== Chlorocebus sabaeus Ubiquitin-protein ligase E3A (UBE3A) ==

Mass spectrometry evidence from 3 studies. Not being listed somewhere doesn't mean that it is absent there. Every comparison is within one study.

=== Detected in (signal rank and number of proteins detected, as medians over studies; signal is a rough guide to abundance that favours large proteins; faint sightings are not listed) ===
* COS-7 cells | no. 1800 of 7900 (1 study)
* Vero E6 cells (Chlorocebus sabaeus with Severe acute respiratory syndrome coronavirus 2) | no. 2200 of 5200 (2 studies, 1900 to 2500)
* Vero E6 cells | no. 2300 of 5100 (2 studies, 2100 to 2500)